Homo sapiens PHAX (Phosphorylated adapter RNA export protein) [Q9H814] (entries 1 to 283 of 566)

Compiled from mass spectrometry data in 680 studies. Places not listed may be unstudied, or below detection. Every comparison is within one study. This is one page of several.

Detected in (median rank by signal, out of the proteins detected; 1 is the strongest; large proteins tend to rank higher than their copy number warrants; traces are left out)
iPSC-derived midbrain progenitor cells — rank 600 of 6700 (1 study)
cultured breast cell line — rank 870 of 6900 (1 study)
Merkel cell carcinoma xenograft tumor (Homo sapiens with Mus musculus) — rank 1300 of 11000 (1 study)
1321N1 cells — rank 1400 of 11000 (1 study)
glioma stem cells — rank 1200 of 7000 (3 studies, 1200 to 2100)
lymphoma cell lines — rank 1500 of 9100 (1 study)
hESC-derived organoids — rank 1300 of 7200 (1 study)
MDA-MB-231-LM2 cells — rank 1200 of 5600 (1 study)
EGI-1 cells — rank 1200 of 5800 (1 study)
UM-UC-3 cells — rank 1200 of 5200 (1 study)
Hs 578T cells — rank 1300 of 5500 (1 study)
Flp-In T-REx 293 cells — rank 1700 of 8300 (1 study)
melanoma cells — rank 1600 of 7400 (1 study)
1BR3-hTERT cells — rank 1600 of 7400 (1 study)
RC-K8 cells — rank 1700 of 7800 (1 study)
KM12 cells — rank 1600 of 6700 (1 study)
SK-MEL-2 cells — rank 1600 of 6600 (1 study)
mammary epithelial and breast cancer cell lines — rank 1300 of 4300 (1 study)
SNU-C5 cells (Homo sapiens with Escherichia coli) — rank 1900 of 9100 (1 study)
naive pluripotent stem cells — rank 1300 of 4300 (1 study)
HMy2.C1R cells — rank 1900 of 7700 (1 study)
SNU-C5 cells — rank 1900 of 8000 (1 study)
LM2 cells — rank 1800 of 7400 (1 study)
fibroblasts (Homo sapiens with Human betaherpesvirus 5) — rank 1800 of 6900 (1 study)
pancreatic cancer cell lines — rank 1300 of 3500 (1 study)
Flp-In 293 cells — rank 1900 of 7700 (1 study)
pluripotent stem cells — rank 1700 of 5600 (1 study)
ovarian clear cell carcinoma cells — rank 1700 of 6100 (1 study)
Ishikawa cells — rank 1900 of 6800 (1 study)
MFM223 and MDA-MB-231 cells — rank 1900 of 6900 (1 study)
NT2 cells — rank 1800 of 6100 (2 studies, 1200 to 2300)
SCC13 cells — rank 1500 of 4400 (1 study)
GSC456 glioblastoma stem cells — rank 2000 of 7000 (1 study)
LN-18 cells — rank 1100 of 2300 (1 study)
trophectoderm-like cells — rank 2300 of 8600 (1 study)
HaCaT cells (Homo sapiens with Human alphaherpesvirus 1) — rank 1800 of 5800 (1 study)
SW480 cells — rank 2100 of 7400 (6 studies, 1800 to 4200)
T24 cells — rank 1800 of 5700 (3 studies, 950 to 2100)
BLM cells — rank 2100 of 7700 (1 study)
HLE-B3 cells — rank 1700 of 4600 (1 study)
Panc-1 cells — rank 1900 of 6200 (6 studies, 1400 to 3400)
SK-MEL-147 cells — rank 2200 of 8000 (1 study)
A2780 cells — rank 2100 of 7300 (3 studies, 1700 to 2200)
EBC-1 cells — rank 2100 of 7100 (1 study)
KM12C cells — rank 2100 of 6800 (1 study)
glioblastoma stem cells — rank 1500 of 3400 (1 study)
HEK293 Flp-In cells — rank 2400 of 8400 (1 study)
SW620 cells — rank 2100 of 6800 (3 studies, 2100 to 3100)
cancer cell lines — rank 2100 of 6900 (2 studies, 2100 to 2200)
SEM cells — rank 2300 of 8100 (1 study)
cervical squamous cell carcinoma cells — rank 2100 of 6300 (1 study)
EA.hy926 cells — rank 2300 of 7900 (2 studies, 2100 to 2500)
HCT-15 cells — rank 2000 of 5900 (2 studies, 1800 to 2200)
hematopoietic stem cells — rank 1500 of 3500 (1 study)
2-cell embryo — rank 2100 of 6100 (1 study)
BeWo b30 cells — rank 1700 of 4000 (1 study)
medulloblastoma tumor — rank 2400 of 8300 (1 study)
MM.1S cells — rank 2000 of 5600 (8 studies, middle half 1600 to 2700)
KBM-7 cells — rank 2300 of 7500 (1 study)
MCF7 and T47D cells — rank 2300 of 7400 (1 study)
telencephalic organoids — rank 2100 of 5900 (1 study)
A549 cells (Homo sapiens with Simian adenovirus Y25 with Severe acute respiratory syndrome coronavirus 2) — rank 2200 of 6400 (1 study)
LNCaP cells — rank 2200 of 6400 (4 studies, 1300 to 3600)
LS180 cells — rank 2800 of 11000 (1 study)
OCI-Ly1 cells — rank 2400 of 7900 (1 study)
T-ALL cells — rank 2400 of 7500 (1 study)
HEK293T cells — rank 2100 of 5700 (37 studies, middle half 1900 to 2600)
SH-SY5Y cells — rank 2400 of 7500 (12 studies, middle half 2100 to 3200)
BT-549 cells — rank 2100 of 5900 (4 studies, 2100 to 2800)
LS1034 cells — rank 2500 of 7900 (1 study)
Mast97 cells — rank 2600 of 8700 (1 study)
MIA PaCa-2 cells — rank 2200 of 6100 (9 studies, middle half 2000 to 2700)
MAST109 cells — rank 2600 of 8700 (1 study)
iPSC-derived macrophages — rank 2700 of 9100 (1 study)
DU145 cells — rank 2200 of 6200 (2 studies, 1900 to 2600)
SUM159PT cells — rank 2100 of 5600 (5 studies, 1800 to 3100)
colon cancer cells — rank 2200 of 6100 (1 study)
neuroblastoma cells — rank 1800 of 3800 (1 study)
DLD-1 cells — rank 2300 of 6400 (4 studies, 2200 to 2800)
HEK293 cells — rank 2400 of 6700 (38 studies, middle half 1900 to 2900)
K029A cells — rank 2400 of 6600 (1 study)
IMR-32 cells — rank 1600 of 3200 (1 study)
cultured adipocytes — rank 2300 of 6000 (1 study)
coronary artery endothelial cells — rank 1900 of 3900 (2 studies, 1800 to 1900)
U2OS cells — rank 2400 of 6600 (13 studies, middle half 1900 to 2700)
MEL202 R625G-DEG cells — rank 2600 of 7900 (1 study)
HAP1 cells — rank 2500 of 7100 (10 studies, middle half 2300 to 3500)
umbilical vein endothelial cells — rank 2400 of 6500 (1 study)
SK-MEL-28 cells — rank 3100 of 11000 (1 study)
HPAC cells — rank 2400 of 6100 (1 study)
mammary xenograft tumor (Homo sapiens with Mus musculus) — rank 2700 of 8100 (1 study)
TIG-3 cells — rank 2500 of 6700 (1 study)
PANC-1 and stellate cell co-culture — rank 1400 of 2200 (1 study)
embryoid bodies — rank 2600 of 7200 (1 study)
22Rv1 cells — rank 2200 of 5100 (9 studies, middle half 1900 to 2500)
T47D cells — rank 2300 of 5600 (5 studies, 1800 to 2800)
induced pluripotent stem cells — rank 2700 of 7700 (14 studies, middle half 2400 to 3100)
MDA-MB-231 cells — rank 2300 of 5600 (24 studies, middle half 1800 to 2800)
MCF-7 cells — rank 2500 of 6400 (19 studies, middle half 1900 to 3000)
NLF cells — rank 1900 of 3600 (1 study)
NCI-H1975 cells — rank 2800 of 7900 (1 study)
SNU-423 cells — rank 2500 of 6600 (1 study)
H1299 cells — rank 2700 of 7500 (2 studies, 2100 to 3400)
THP-1 cells — rank 2400 of 6000 (9 studies, middle half 2200 to 3500)
A375 cells — rank 2400 of 6100 (11 studies, middle half 2000 to 2700)
tumor pericytes — rank 2400 of 5600 (1 study)
iPSC-derived cardiomyocytes — rank 3300 of 11000 (1 study)
MNT-1 cells — rank 2400 of 5800 (2 studies, 1600 to 3200)
aortic smooth muscle cells — rank 2300 of 5300 (1 study)
SK-BR-3 cells — rank 2400 of 5700 (2 studies)
RKO cells — rank 2400 of 5900 (7 studies, 1300 to 3200)
MD55A3 cells — rank 2800 of 7700 (1 study)
pericytes (Homo sapiens with Severe acute respiratory syndrome coronavirus 2) — rank 2600 of 6500 (1 study)
neurons — rank 2400 of 5800 (1 study)
HT-29 cells — rank 2900 of 8300 (4 studies, 2900 to 3100)
NALM-6 cells — rank 2900 of 8100 (1 study)
lentoid bodies — rank 3000 of 8700 (1 study)
neural stem cells — rank 3000 of 8400 (2 studies, 2500 to 3400)
NB1 cells — rank 2900 of 8300 (2 studies, 2800 to 3100)
Ewing sarcoma xenograft tumors (Homo sapiens with Mus musculus) — rank 2400 of 5600 (1 study)
PNT1A cells — rank 2400 of 5300 (1 study)
A549-ACE2 cells (Homo sapiens with Severe acute respiratory syndrome-related coronavirus) — rank 2400 of 5700 (1 study)
A-498 cells — rank 2800 of 7400 (1 study)
T-REx-293 cells — rank 2700 of 7100 (2 studies, 2500 to 3000)
PC-3 cells — rank 2600 of 6600 (8 studies, middle half 2400 to 3500)
cultured cancer cells — rank 3000 of 8300 (1 study)
HEK293A cells — rank 2200 of 4400 (1 study)
MOLT-4 cells — rank 2600 of 6100 (1 study)
stem cell-derived cerebral organoids — rank 2400 of 5600 (1 study)
prostate tumor orthograft (Homo sapiens with Mus musculus) — rank 1700 of 2700 (1 study)
colorectal cancer organoids — rank 2600 of 6300 (2 studies, 2100 to 3100)
brain endothelial cells — rank 3000 of 8500 (1 study)
neural progenitor cells — rank 2800 of 7300 (3 studies, 2300 to 2900)
double-positive cells — rank 2500 of 5800 (1 study)
KCNR cells — rank 3100 of 8700 (1 study)
NCI-H1650 cells — rank 1900 of 3300 (1 study)
hTERT RPE-1 cells — rank 2800 of 7100 (3 studies, 2300 to 3300)
esophagus — rank 2100 of 4100 (2 studies, 640 to 3600)
A549 cells — rank 2700 of 6500 (23 studies, middle half 2300 to 3200)
RPMI-8226 cells — rank 2600 of 6200 (2 studies, 2300 to 2900)
Jurkat cells — rank 2800 of 6800 (11 studies, middle half 2600 to 3000)
embryonic stem cells — rank 2900 of 7200 (5 studies, 1600 to 3300)
cancer-associated fibroblasts — rank 2800 of 6700 (2 studies, 2600 to 2900)
LPS141 cells — rank 2800 of 6600 (1 study)
pericytes (Homo sapiens with Human immunodeficiency virus 1 with Severe acute respiratory syndrome coronavirus 2) — rank 2700 of 6500 (1 study)
MV4-11 cells — rank 2800 of 6700 (5 studies, 2300 to 3500)
AML cells — rank 2600 of 5700 (3 studies, 2400 to 3200)
HCCLM3 cells — rank 2600 of 5800 (1 study)
urothelial cells (Homo sapiens with BK polyomavirus) — rank 2900 of 7500 (1 study)
iPSC-derived neuronal cells — rank 3000 of 7600 (1 study)
JHOC-5 cells — rank 2800 of 6900 (2 studies, 2500 to 3100)
skin-derived mast cells — rank 2200 of 4100 (1 study)
LX-2 cells — rank 2900 of 7300 (2 studies, 2700 to 3200)
OV81.2 cells — rank 2900 of 7200 (1 study)
urothelial cells — rank 3000 of 7500 (1 study)
HaCaT cells — rank 3100 of 8400 (3 studies, 1900 to 3300)
A549-hACE2 cells (Homo sapiens with Severe acute respiratory syndrome coronavirus 2) — rank 2800 of 6700 (1 study)
SK-N-BE(2) cells (Homo sapiens with Human alphaherpesvirus 3) — rank 2600 of 5600 (1 study)
A431 cells — rank 3000 of 7900 (3 studies, 1700 to 3000)
brain — rank 2700 of 6300 (1 study)
HMEC-1 cells — rank 2000 of 3300 (1 study)
BT40 cells — rank 2300 of 4600 (1 study)
OVCAR-8 cells — rank 2700 of 6300 (2 studies, 2100 to 3400)
WM-266-4 cells — rank 1700 of 2500 (1 study)
AsPC-1 cells — rank 2800 of 6700 (1 study)
AC16 cells — rank 2800 of 6500 (2 studies, 2700 to 2900)
Caco-2 cells — rank 2500 of 5200 (5 studies, 2100 to 4600)
NIH:OVCAR-3 cells — rank 2400 of 4900 (1 study)
aortic endothelial cells — rank 3200 of 8600 (1 study)
A549-hACE2 cells — rank 2900 of 6700 (1 study)
BT-474 cells — rank 2700 of 5800 (4 studies, 1900 to 3400)
imBMEP-A cells — rank 2100 of 3500 (1 study)
ES-2 cells — rank 2400 of 4800 (1 study)
C-28/I2 cells — rank 2200 of 3800 (1 study)
H441 cells — rank 3100 of 7700 (2 studies, 2300 to 3900)
SK-N-BE(2)-C cells — rank 2400 of 4700 (1 study)
SKOV3-IP1 cells — rank 2800 of 6300 (1 study)
NBL-S cells — rank 2200 of 3900 (1 study)
giant cell tumor of bone cells — rank 3000 of 7000 (1 study)
A549-ACE2 cells — rank 2700 of 5700 (3 studies, 2500 to 3100)
VCaP cells — rank 2800 of 6300 (2 studies, 2500 to 3100)
activated CD4+ T cells — rank 2100 of 3400 (1 study)
head and neck squamous cell carcinoma tumor — rank 3400 of 9200 (1 study)
SK-N-BE(2) cells — rank 2900 of 6600 (2 studies, 2800 to 3000)
A375R cells — rank 2700 of 5600 (1 study)
stem cell-derived islets — rank 2400 of 4700 (1 study)
SIG-M5 cells — rank 2700 of 5800 (1 study)
A549-ACE2 cells (Homo sapiens with Severe acute respiratory syndrome coronavirus 2) — rank 2700 of 5700 (3 studies, 2400 to 3100)
OPM-2 cells — rank 3200 of 8100 (1 study)
BJ-5ta cells — rank 2900 of 6400 (1 study)
MOLM-13 cells — rank 3100 of 7600 (2 studies, 2500 to 3700)
HPNE cells — rank 2500 of 4900 (1 study)
RD cells — rank 3200 of 7700 (2 studies, 2800 to 3500)
MDA-MB-468 cells — rank 2900 of 6700 (3 studies, 1600 to 4400)
SCC-25 cells — rank 2100 of 3300 (1 study)
A549 cells (Homo sapiens with Influenza B virus) — rank 2600 of 5300 (1 study)
MEG-01 cells — rank 3100 of 7300 (2 studies, 2600 to 3600)
synovial fibroblasts — rank 2300 of 4100 (2 studies, 1200 to 3500)
U251 cells — rank 3000 of 6600 (2 studies, 2800 to 3100)
WPMY-1 cells — rank 2000 of 3100 (1 study)
bladder cancer cell lines — rank 2500 of 4900 (1 study)
A549 cells (Homo sapiens with Influenza A virus) — rank 3100 of 7100 (4 studies, 2800 to 3900)
AMO-1 cells — rank 2300 of 3900 (2 studies, 1800 to 2800)
osteosarcoma cells — rank 3100 of 7100 (1 study)
HFFF2 cells (Homo sapiens with Human betaherpesvirus 5) — rank 3000 of 6800 (1 study)
MCF10A cells — rank 3100 of 7200 (5 studies, 1500 to 4300)
OCI-AML3 cells — rank 2600 of 5200 (2 studies, 2000 to 3300)
HEK293T cells (Homo sapiens with Severe acute respiratory syndrome coronavirus 2) — rank 2700 of 5200 (1 study)
AC16 cells (Homo sapiens with Severe acute respiratory syndrome coronavirus 2) — rank 2400 of 4400 (1 study)
Hep3B2.1-7 cells — rank 3000 of 6600 (1 study)
BE(2)-C cells — rank 3200 of 7400 (1 study)
iPSC-derived cardiomyocyte differentiation culture — rank 2400 of 4400 (1 study)
WM239A cells — rank 3100 of 7200 (1 study)
U-87 MG cells — rank 3300 of 7900 (2 studies, 3200 to 3400)
prostate cancer cells — rank 3400 of 8400 (2 studies, 2200 to 4500)
NCI-H2030 cells — rank 2900 of 6200 (1 study)
OVCAR-3 cells — rank 3500 of 8700 (2 studies, 2700 to 4200)
HEL cells — rank 2800 of 5500 (1 study)
Ramos cells — rank 2500 of 4500 (5 studies, 1400 to 3200)
H1792 cells — rank 2000 of 2900 (1 study)
SK-OV-3 cells — rank 2400 of 3900 (3 studies, 1000 to 2600)
LM3 cells — rank 2700 of 5300 (1 study)
GAMG cells — rank 3200 of 7000 (2 studies, 2700 to 3700)
renal proximal tubular epithelial cells — rank 3300 of 7500 (1 study)
lung endothelial cells — rank 3500 of 8500 (1 study)
KM12SM cells — rank 3100 of 6700 (1 study)
mobilized peripheral blood CD34+ cells — rank 3500 of 8300 (1 study)
JeKo-1 cells — rank 2800 of 5500 (1 study)
DAOY cells — rank 2900 of 5900 (2 studies, 2800 to 3000)
transplanted colon organoids — rank 2600 of 4700 (1 study)
RPE1 cells — rank 2700 of 5100 (2 studies, 2700 to 2800)
Caki-1 cells — rank 2200 of 3400 (1 study)
fibroblasts — rank 3200 of 7000 (4 studies, 1200 to 3900)
pancreatic stellate cells — rank 2500 of 4200 (1 study)
NCI-H929 cells — rank 3500 of 8500 (1 study)
SW1463 cells — rank 3600 of 8600 (1 study)
Caki-2 cells — rank 2200 of 3300 (1 study)
MRC-5 cells — rank 2600 of 4700 (2 studies, 2100 to 3200)
kidney endothelial cells — rank 3600 of 8500 (1 study)
colon organoids — rank 3300 of 7500 (1 study)
AGS cells — rank 2800 of 5300 (3 studies, 2700 to 2800)
KMS-34 cells — rank 2600 of 4700 (1 study)
IGROV1 cells — rank 2800 of 5200 (1 study)
HPAF-II cells — rank 2700 of 4900 (1 study)
CaOV3 cells — rank 2700 of 5000 (1 study)
SU.86.86 cells — rank 3400 of 7900 (1 study)
T cells — rank 2700 of 4800 (4 studies, 1500 to 3200)
HUVEC — rank 3700 of 8900 (2 studies, 3400 to 3900)
SW1990 cells — rank 3200 of 7000 (1 study)
Huh7 cells (Homo sapiens with SARS coronavirus) — rank 3100 of 6500 (1 study)
HFFF2 cells — rank 3200 of 6700 (1 study)
KM12L4a cells — rank 2900 of 5600 (1 study)
renal proximal tubular epithelial cells (Homo sapiens with BK polyomavirus) — rank 3400 of 7500 (1 study)
143B cells — rank 2600 of 4500 (1 study)
leukemic stem/progenitor cells — rank 3500 of 7800 (1 study)
lung microvascular endothelial cells — rank 2600 of 4600 (1 study)
IMR-90 cells — rank 3400 of 7500 (1 study)
THP-1 cells (Homo sapiens with Semliki Forest virus) — rank 2800 of 4900 (1 study)
Expi293F cells — rank 2300 of 3400 (1 study)
HT-1080 cells — rank 2800 of 5000 (5 studies, 1700 to 3700)
patient-derived glioblastoma cells — rank 2500 of 4100 (1 study)
OCI-AML2 cells — rank 2900 of 5200 (2 studies, 2200 to 3500)
pericytes — rank 3200 of 6500 (1 study)
HUVEC-CS cells — rank 3000 of 5900 (1 study)
Burkitt lymphoma tumor — rank 2800 of 4900 (1 study)
cholangiocytes — rank 3400 of 7500 (1 study)
CHME3 cells — rank 2400 of 3800 (1 study)
ACHN cells — rank 2300 of 3400 (1 study)
articular chondrocytes — rank 3400 of 7200 (1 study)
cerebral organoids — rank 3200 of 6500 (4 studies, 2300 to 3800)
H9 embryonic stem cells — rank 2700 of 4600 (1 study)
bone marrow mesenchymal stem cells — rank 3400 of 7100 (1 study)
P12-ICHIKAWA cells — rank 2300 of 3300 (1 study)
CCRF-CEM cells — rank 2400 of 3600 (1 study)
H4 neuroglioma cells — rank 2400 of 3500 (1 study)
OVSAHO cells — rank 2800 of 5000 (1 study)
endothelial colony forming cells — rank 3700 of 8300 (1 study)
CD4+ T cells — rank 3500 of 7700 (2 studies, 2900 to 4200)
blood — rank 2400 of 3400 (1 study)
Huh7 xenograft tumor (Homo sapiens with Mus musculus) — rank 2700 of 4400 (1 study)
KARPAS-45 cells — rank 2300 of 3400 (1 study)
MDA-MB-415 cells — rank 2600 of 4000 (1 study)
K562 cells — rank 3400 of 6900 (17 studies, middle half 2800 to 3600)